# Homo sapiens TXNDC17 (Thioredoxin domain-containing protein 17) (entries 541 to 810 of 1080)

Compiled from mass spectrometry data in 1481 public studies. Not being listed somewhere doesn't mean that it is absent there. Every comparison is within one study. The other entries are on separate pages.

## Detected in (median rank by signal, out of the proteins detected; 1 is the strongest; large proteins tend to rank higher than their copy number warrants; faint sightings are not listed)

  naive T cells: no. 1500 of 5400 (1 study)
  pancreatic duct-like organoids: no. 1400 of 5200 (2 studies, 480 to 2400)
  ileal surface epithelium: no. 640 of 1100 (1 study)
  Ewing sarcoma xenograft tumors (Homo sapiens with Mus musculus): no. 1500 of 5600 (1 study)
  SaOS-2 cells: no. 1700 of 7000 (1 study)
  THP-1 cells (Homo sapiens with Semliki Forest virus): no. 1400 of 4900 (1 study)
  platelets: no. 1100 of 3100 (5 studies, 670 to 1300)
  trophectoderm stem cells: no. 1100 of 3000 (1 study)
  SK-N-SH cells: no. 1100 of 3300 (1 study)
  sputum: no. 860 of 1800 (3 studies, 370 to 980)
  PL45 cells: no. 1000 of 2500 (1 study)
  HCA2 fibroblasts: no. 890 of 2000 (1 study)
  frontal cortex: no. 1200 of 3500 (6 studies, 800 to 2000)
  diffuse intrinsic pontine glioma cells: no. 1200 of 3300 (1 study)
  Purkinje cells: no. 1200 of 3400 (1 study)
  skeletal muscle: no. 960 of 2300 (14 studies, middle half 720 to 1200)
  kidney tubular epithelial cells: no. 1900 of 9200 (1 study)
  SK-MEL-239 cells: no. 1400 of 4700 (1 study)
  epidermal keratinocytes: no. 1100 of 2900 (3 studies, 200 to 2000)
  hepatocytes: no. 1200 of 3500 (7 studies, 590 to 2200)
  ventricular zone: no. 1000 of 2600 (1 study)
  WM-266-4 cells: no. 1000 of 2500 (1 study)
  T-REx-293 cells: no. 1700 of 7100 (2 studies, 1200 to 2200)
  MO3.13 cells: no. 910 of 2000 (3 studies, 350 to 1000)
  hCMEC/D3 cells: no. 1500 of 5500 (2 studies, 960 to 2100)
  CD34+ hematopoietic stem/progenitor cells: no. 1700 of 7000 (1 study)
  KG-1 cells: no. 1600 of 6000 (1 study)
  SW48 cells: no. 1200 of 3400 (1 study)
  right ventricle myocardium: no. 1100 of 2600 (1 study)
  mural thrombus: no. 860 of 1700 (1 study)
  induced regulatory T cells: no. 1200 of 3500 (1 study)
  BJ fibroblasts: no. 1000 of 2500 (1 study)
  pancreas: no. 1200 of 3600 (6 studies, 560 to 1600)
  cerebral cortex: no. 1500 of 5500 (5 studies, 1000 to 1700)
  tumor pericytes: no. 1600 of 5600 (1 study)
  ML-2 cells: no. 1600 of 5800 (1 study)
  ovarian carcinoma: no. 1400 of 4400 (1 study)
  honeycomb cyst airway: no. 1200 of 3500 (1 study)
  neural stem cells: no. 1900 of 8400 (2 studies, 430 to 3400)
  H226 cells: no. 1200 of 3100 (1 study)
  myoblasts (Homo sapiens with Zika virus): no. 1200 of 3300 (1 study)
  prefrontal cortex: no. 850 of 1600 (3 studies, 520 to 4300)
  urine: no. 990 of 2200 (5 studies, 290 to 1400)
  AC16 cells (Homo sapiens with Severe acute respiratory syndrome coronavirus 2): no. 1400 of 4400 (1 study)
  brainstem: no. 1300 of 4000 (1 study)
  OE33 cells: no. 1400 of 4600 (2 studies, 1100 to 1700)
  MNT-1 cells: no. 1600 of 5800 (2 studies, 970 to 2200)
  sonicate fluid: no. 910 of 1900 (2 studies, 470 to 1300)
  MDA-MB-468 cells: no. 1600 of 5600 (5 studies, 910 to 2500)
  amniotic fluid cells: no. 990 of 2200 (2 studies, 840 to 1200)
  SU-DIPGXIII cells: no. 1100 of 2600 (1 study)
  iPSC-derived astrocytes (Homo sapiens with JC polyomavirus): no. 1800 of 7600 (1 study)
  Mono-Mac-6 cells: no. 1600 of 6000 (1 study)
  circulating osteoprogenitor cells: no. 1100 of 2900 (1 study)
  A549-hACE2 cells: no. 1700 of 6700 (1 study)
  adipocytes: no. 1300 of 3700 (2 studies, 830 to 1800)
  A549-hACE2 cells (Homo sapiens with Severe acute respiratory syndrome coronavirus 2): no. 1800 of 6700 (1 study)
  drain fluid: no. 820 of 1500 (1 study)
  DKFZ-BT66 cells: no. 1600 of 5700 (1 study)
  right atrium: no. 1600 of 5200 (2 studies, 1300 to 1800)
  thyroid: no. 950 of 1900 (3 studies, 720 to 1300)
  thoracic aorta: no. 1800 of 6800 (1 study)
  Burkitt lymphoma tumor: no. 1500 of 4900 (1 study)
  blood platelets: no. 950 of 1900 (2 studies, 760 to 1100)
  A549 cells (Homo sapiens with Simian adenovirus Y25 with Severe acute respiratory syndrome coronavirus 2): no. 1700 of 6400 (1 study)
  saliva (microbial community with Homo sapiens): no. 730 of 1100 (1 study)
  CD4+CCR6+ T cells: no. 1500 of 5000 (1 study)
  lymph node: no. 980 of 2000 (1 study)
  786-O cells: no. 950 of 1900 (2 studies, 650 to 1200)
  MCF7-TR cells: no. 780 of 1300 (1 study)
  valve interstitial cells: no. 1900 of 7600 (1 study)
  MKN cells: no. 1000 of 2200 (1 study)
  CD8+ CAR-T cells: no. 1800 of 6400 (1 study)
  JeKo-1 cells: no. 1600 of 5500 (1 study)
  KG-1a cells: no. 1700 of 6000 (1 study)
  pancreatic neuroendocrine neoplasm: no. 1800 of 7000 (1 study)
  U937 cells: no. 1600 of 5400 (6 studies, 600 to 2300)
  neutrophils: no. 1200 of 3100 (4 studies, 310 to 1300)
  adipose tissue mast cells: no. 1200 of 3000 (1 study)
  GAMG cells: no. 1900 of 7000 (2 studies, 880 to 2800)
  retina: no. 1400 of 4100 (2 studies, 1100 to 1800)
  thrombus: no. 1100 of 2300 (1 study)
  HPAC cells: no. 1100 of 2400 (3 studies, 860 to 1500)
  cultured cancer cells: no. 2100 of 8300 (1 study)
  T cells: no. 1300 of 3300 (6 studies, 240 to 2300)
  iPS cells: no. 1400 of 3800 (4 studies, 540 to 1800)
  hippocampus: no. 1400 of 4100 (3 studies, 930 to 2800)
  naive pluripotent stem cells: no. 1500 of 4300 (1 study)
  adipose-derived stem cells: no. 1300 of 3100 (1 study)
  foreskin fibroblasts: no. 1200 of 3000 (3 studies, 990 to 2900)
  HFFF2 cells (Homo sapiens with Human betaherpesvirus 5): no. 1900 of 6800 (1 study)
  PNT1A cells: no. 1700 of 5300 (1 study)
  urothelial cells: no. 2000 of 7500 (1 study)
  Huh7 cells (Homo sapiens with Severe acute respiratory syndrome coronavirus 2): no. 1800 of 5900 (2 studies, 1300 to 2200)
  Capan-2 cells: no. 1100 of 2400 (3 studies, 1100 to 1400)
  CFPAC-1 cells: no. 1100 of 2200 (2 studies, 950 to 1200)
  OE19 cells: no. 1300 of 3200 (1 study)
  skin mast cells: no. 1300 of 2900 (1 study)
  lung alveoli: no. 960 of 1700 (1 study)
  nasal mucosa: no. 1500 of 4000 (1 study)
  temporal cortex: no. 1600 of 4800 (2 studies, 1500 to 1800)
  infrarenal aorta: no. 1100 of 2300 (1 study)
  HFF-1 cells (Homo sapiens with Human betaherpesvirus 5): no. 1700 of 5100 (1 study)
  bone marrow leukemic blasts: no. 1100 of 2200 (1 study)
  frontal lobe: no. 1300 of 3000 (1 study)
  KM12 cells: no. 1800 of 5500 (2 studies, 650 to 2900)
  CD8+ T cells: no. 1200 of 2600 (3 studies, 830 to 1400)
  pericytes (Homo sapiens with Severe acute respiratory syndrome coronavirus 2): no. 1900 of 6500 (1 study)
  SK-N-SH cells (Homo sapiens with Severe acute respiratory syndrome coronavirus 2): no. 1600 of 4600 (1 study)
  Kasumi-1 cells: no. 1600 of 4500 (3 studies, 860 to 1700)
  GP2d cells: no. 1900 of 6200 (1 study)
  iPSC-derived retinal pigment epithelium: no. 2100 of 7600 (1 study)
  colon submucosa/wall: no. 1300 of 3000 (1 study)
  iPSC-derived neuronal cells: no. 2100 of 7600 (1 study)
  MDA-MB-231-LM2 cells: no. 1800 of 5600 (1 study)
  monocytes: no. 1300 of 2900 (4 studies, 690 to 1500)
  heart left ventricle: no. 1600 of 4300 (4 studies, 930 to 1800)
  vertebra: no. 1800 of 5700 (1 study)
  iPSC-derived podocytes: no. 1400 of 3400 (1 study)
  bone marrow plasma cells: no. 1700 of 4900 (2 studies, 950 to 2500)
  anterior lens capsule: no. 1800 of 5500 (1 study)
  H4 cells: no. 1800 of 5100 (1 study)
  pericytes (Homo sapiens with Human immunodeficiency virus 1 with Severe acute respiratory syndrome coronavirus 2): no. 2000 of 6500 (1 study)
  left ventricle myocardium: no. 1300 of 2700 (1 study)
  bile duct: no. 1300 of 2800 (2 studies, 400 to 2200)
  LM2 cells: no. 2100 of 7400 (1 study)
  T2 cells: no. 1700 of 4700 (1 study)
  SUM159PT cells: no. 1900 of 5600 (5 studies, 660 to 2700)
  amygdala: no. 1000 of 1700 (1 study)
  Caco-2 cells (Homo sapiens with Severe acute respiratory syndrome coronavirus 2): no. 1800 of 5100 (4 studies, 1000 to 2200)
  tubulointerstitium: no. 900 of 1300 (1 study)
  LNCaP-abl cells: no. 1100 of 1900 (1 study)
  mammary epithelial and breast cancer cell lines: no. 1600 of 4300 (1 study)
  glioblastoma stem cells: no. 1500 of 3400 (1 study)
  gastric tumor tissue immune cells: no. 1000 of 1600 (1 study)
  BT-549 cells: no. 1900 of 5900 (4 studies, 370 to 2400)
  H1944 cells: no. 1300 of 2700 (1 study)
  bile: no. 1100 of 2000 (2 studies, 1100 to 1200)
  glomerulus: no. 1100 of 1900 (3 studies)
  mature scar: no. 960 of 1400 (1 study)
  fibroblastic foci: no. 1100 of 2000 (2 studies, 830 to 1500)
  HSC-6 cells: no. 1400 of 3200 (1 study)
  skull: no. 1800 of 5100 (1 study)
  BPH1 cells: no. 1000 of 1600 (1 study)
  KMS-34 cells: no. 1800 of 4700 (1 study)
  distal colon: no. 1000 of 1600 (1 study)
  skeletal muscle fibers: no. 1300 of 2400 (3 studies, 720 to 1400)
  TIG-3 cells: no. 2100 of 6700 (1 study)
  exocrine pancreas parenchyma: no. 1300 of 2500 (1 study)
  Tig120 fibroblasts: no. 1500 of 3500 (1 study)
  adrenal gland: no. 2100 of 6300 (3 studies, 810 to 3700)
  epithelium overlying fibroblastic foci: no. 1300 of 2500 (1 study)
  monocytes (Homo sapiens with Zika virus): no. 1400 of 2800 (1 study)
  LX-2 cells: no. 2200 of 7300 (2 studies, 570 to 3900)
  left atrial appendage: no. 1200 of 2200 (1 study)
  fibroblasts (Homo sapiens with human cytomegalovirus): no. 2100 of 6600 (1 study)
  regulatory T cells: no. 1500 of 3100 (1 study)
  intestine: no. 1300 of 2400 (2 studies, 870 to 1700)
  HFFF-TERT fibroblasts: no. 2200 of 6900 (2 studies, 940 to 3500)
  cultured breast cell line: no. 2200 of 6900 (1 study)
  astrocytes (Homo sapiens with Severe acute respiratory syndrome coronavirus 2): no. 2000 of 5600 (1 study)
  PEO1 cells: no. 2100 of 6300 (1 study)
  GSC456 glioblastoma stem cells: no. 2200 of 7000 (1 study)
  HFFF-TERT fibroblasts (Homo sapiens with Vaccinia virus): no. 2200 of 6900 (2 studies, 950 to 3500)
  proximal colon: no. 1100 of 1600 (1 study)
  lymph node perfusate: no. 1000 of 1500 (1 study)
  cortical organoids: no. 1900 of 4800 (5 studies, 660 to 3000)
  terminal ileum: no. 1100 of 1500 (1 study)
  monocyte-derived dendritic cells: no. 1200 of 2100 (1 study)
  iPSC-derived neural cells: no. 2500 of 8300 (1 study)
  liver sinusoidal endothelial cells: no. 2200 of 6800 (1 study)
  adrenal medulla: no. 1300 of 2400 (1 study)
  pelvis: no. 2000 of 5400 (1 study)
  surgical drain fluid: no. 1100 of 1700 (1 study)
  skin-derived mast cells: no. 1800 of 4100 (1 study)
  KYSE-270 cells: no. 2500 of 8300 (1 study)
  SW480 and SW620 cells: no. 1700 of 3700 (1 study)
  myocardium: no. 1500 of 2800 (1 study)
  parietal cortex: no. 1700 of 3700 (1 study)
  BT12 cells: no. 1400 of 2400 (1 study)
  SiHa cells (Homo sapiens with Human papillomavirus type 16): no. 1800 of 3900 (1 study)
  glioma stem cells: no. 2600 of 8500 (2 studies, 820 to 4400)
  peripheral blood leukemia cells: no. 2100 of 5600 (3 studies, 1800 to 2700)
  MRC-5 cells: no. 1700 of 3500 (3 studies, 790 to 2200)
  WI-38 cells: no. 1400 of 2500 (1 study)
  SF188 cells: no. 1500 of 2800 (1 study)
  SK-N-BE(2) cells (Homo sapiens with Human alphaherpesvirus 3): no. 2100 of 5600 (1 study)
  SCC-25 cells: no. 1600 of 3300 (1 study)
  cerebellum: no. 1700 of 3700 (5 studies, 1100 to 1900)
  ovarian clear cell carcinoma cells: no. 2200 of 6100 (1 study)
  Huh7 cells (Homo sapiens with SARS coronavirus): no. 2300 of 6500 (1 study)
  Ewing sarcoma cells: no. 2400 of 7300 (1 study)
  RERF-LC-KJ cells: no. 1600 of 3300 (1 study)
  internal thoracic artery endothelial cells: no. 1600 of 3000 (1 study)
  conventional CD4+ T cells: no. 1600 of 3000 (1 study)
  olfactory bulb: no. 1600 of 3000 (2 studies, 1400 to 1800)
  A549 cells (Homo sapiens with Human adenovirus C serotype 5): no. 2200 of 5600 (1 study)
  Hs 578T cells: no. 2200 of 5500 (1 study)
  right atrial appendage: no. 1800 of 3900 (1 study)
  MRC-5 cells (Homo sapiens with Simian adenovirus Y25 with Severe acute respiratory syndrome coronavirus 2): no. 2300 of 5900 (1 study)
  WaGa cells (Homo sapiens with Merkel cell polyomavirus): no. 1900 of 4200 (1 study)
  HSMM-C3 cells: no. 1900 of 4100 (1 study)
  meninges: no. 1500 of 2400 (1 study)
  NUGC cells: no. 1400 of 2200 (1 study)
  CD34+ bone marrow cells: no. 1900 of 4100 (1 study)
  MKL-1 cells (Homo sapiens with Merkel cell polyomavirus): no. 1900 of 3900 (1 study)
  ARPE-19 cells: no. 2400 of 6600 (2 studies, 360 to 4500)
  451Lu cells: no. 1900 of 4000 (1 study)
  low-density neutrophils: no. 1700 of 3200 (1 study)
  acute myeloid leukemia cells: no. 2000 of 4300 (1 study)
  bone marrow stromal stem cells: no. 1800 of 3700 (1 study)
  UPMM2 cells: no. 1700 of 3000 (1 study)
  muscle-tendon tissue: no. 1700 of 3000 (1 study)
  carotid artery: no. 1400 of 2200 (1 study)
  UPMD2 cells: no. 1700 of 3200 (1 study)
  midbrain organoids: no. 2000 of 4400 (2 studies, 1700 to 2400)
  RC-K8 cells: no. 2700 of 7800 (1 study)
  astrocytes (Homo sapiens with Human immunodeficiency virus 1 with Severe acute respiratory syndrome coronavirus 2): no. 2300 of 5600 (1 study)
  H1688 cells: no. 1400 of 2200 (1 study)
  premotor cortex: no. 1900 of 3700 (1 study)
  PeTa cells: no. 1900 of 3700 (1 study)
  pancreatic stroma: no. 1400 of 2000 (1 study)
  iris: no. 1600 of 2800 (1 study)
  fibroblasts (Homo sapiens with Murine respirovirus): no. 2700 of 7300 (1 study)
  intermediate monocytes: no. 2000 of 4100 (1 study)
  CD3+ T cells: no. 1800 of 3100 (1 study)
  pericytes: no. 2600 of 6500 (1 study)
  embryoid bodies: no. 2700 of 7200 (1 study)
  A673 cells: no. 2500 of 5900 (2 studies, 1700 to 3300)
  placental villi (Homo sapiens with Zika virus): no. 1800 of 3200 (1 study)
  SU.86.86 cells: no. 2900 of 7900 (1 study)
  cervical squamous cell carcinoma cells: no. 2600 of 6300 (1 study)
  endothelial cells: no. 2100 of 4300 (1 study)
  testis: no. 2000 of 3900 (2 studies, 1100 to 2900)
  HFFF-TERT fibroblasts (Homo sapiens with human cytomegalovirus): no. 2500 of 5800 (1 study)
  HepAD38 cells: no. 2200 of 4400 (1 study)
  MKN45 cells: no. 1600 of 2400 (1 study)
  RD cells (Homo sapiens with Enterovirus A71): no. 1700 of 2600 (1 study)
  C-28/I2 cells: no. 2100 of 3800 (1 study)
  pheochromocytoma cells: no. 2100 of 3600 (1 study)
  SNU-423 cells: no. 2800 of 6600 (1 study)
  BT-20 cells: no. 2700 of 6000 (2 studies, 300 to 5100)
  myospheres: no. 1700 of 2500 (1 study)
  RMG-1 cells: no. 1700 of 2500 (1 study)
  fibroblasts: no. 2900 of 6800 (5 studies, 370 to 3400)
  NALM-6 cells: no. 3200 of 8100 (1 study)
  U1 cells (Homo sapiens with Human immunodeficiency virus 1): no. 2800 of 6400 (1 study)
  placental villi: no. 2000 of 3200 (1 study)
  cartilage chondrocytes: no. 2000 of 3100 (1 study)
  hepatic stellate cells: no. 2900 of 6400 (1 study)
  92-1 cells: no. 2000 of 2900 (1 study)
  craniopharyngioma: no. 2700 of 5300 (1 study)
  olfactory mucosa: no. 2200 of 3300 (1 study)
  HFFF-TERT fibroblasts (Homo sapiens with Human betaherpesvirus 5): no. 3200 of 7000 (2 studies, 3100 to 3300)
  paraganglioma: no. 2200 of 3500 (1 study)
  CD4+ CAR-T cells: no. 2700 of 5100 (1 study)
  intracellular in epithelial cells (Pseudomonas aeruginosa with Homo sapiens): no. 2500 of 4200 (1 study)
  N/TERT-1 keratinocytes: no. 3200 of 6900 (1 study)
  SW1990 cells: no. 3200 of 7000 (1 study)
  peripheral blood AML blasts: no. 2900 of 5500 (1 study)
  soleus muscle: no. 2700 of 4700 (2 studies, 1700 to 3700)
  Huh7 cells (Homo sapiens with MERS coronavirus): no. 3300 of 6900 (1 study)
  neuroblastoma cells: no. 2500 of 3800 (1 study)
  stem cell-derived cardiomyocyte aggregates: no. 2600 of 4000 (1 study)
  RH36 cells: no. 2700 of 4300 (1 study)
  cancer cell lines: no. 3400 of 6900 (2 studies, 2600 to 4300)
  Hep3B2.1-7 cells: no. 3300 of 6600 (1 study)
  patient-derived tumoroids: no. 3500 of 6600 (1 study)
  pelvis bone marrow: no. 3200 of 5500 (1 study)
  HCCLM3 cells: no. 3400 of 5800 (1 study)